# Bos taurus PAFAH1B2P68402 (Platelet-activating factor acetylhydrolase IB subunit alpha2)

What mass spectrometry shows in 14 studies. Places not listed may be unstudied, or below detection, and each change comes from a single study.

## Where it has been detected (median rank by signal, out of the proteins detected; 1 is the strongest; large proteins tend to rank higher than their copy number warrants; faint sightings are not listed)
granulosa cells — no. 220 of 4100 (1 study)
vitreous humor — no. 170 of 1200 (1 study)
rumen wall — no. 130 of 560 (1 study)
testis — no. 380 of 4400 (1 study)
anterior pituitary — no. 360 of 3800 (1 study)
submandibular gland — no. 460 of 3100 (1 study)
corpus luteum — no. 620 of 1700 (1 study)
cerebral cortex — no. 540 of 1200 (1 study)
liver — no. 450 of 720 (1 study)
soft palate epithelial cells (Bos taurus with Foot-and-mouth disease virus) — no. 860 of 2400 (1 study)
skeletal muscle — no. 590 of 940 (1 study)
cumulus cells — no. 1100 of 2100 (1 study)
arcuate nucleus — no. 1900 of 4300 (1 study)
rumen epithelium — no. 1600 of 3000 (1 study)
kidney — no. 2500 of 5200 (1 study)

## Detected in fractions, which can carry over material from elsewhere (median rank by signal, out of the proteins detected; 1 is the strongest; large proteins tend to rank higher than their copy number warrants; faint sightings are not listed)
vitreous humor, extracellular vesicles — no. 210 of 970 (1 study)